# LOC101265176 – V-type proton ATPase subunit a, Solanum lycopersicum

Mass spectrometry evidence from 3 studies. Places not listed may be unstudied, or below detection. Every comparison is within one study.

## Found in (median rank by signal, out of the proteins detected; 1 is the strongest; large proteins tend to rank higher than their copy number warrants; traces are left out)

stamen — no. 180 of 2100 (1 study)
leaf — no. 190 of 2100 (1 study)

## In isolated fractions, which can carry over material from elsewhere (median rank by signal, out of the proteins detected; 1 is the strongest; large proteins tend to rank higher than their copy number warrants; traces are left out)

phloem exudate — no. 250 of 1900 (1 study)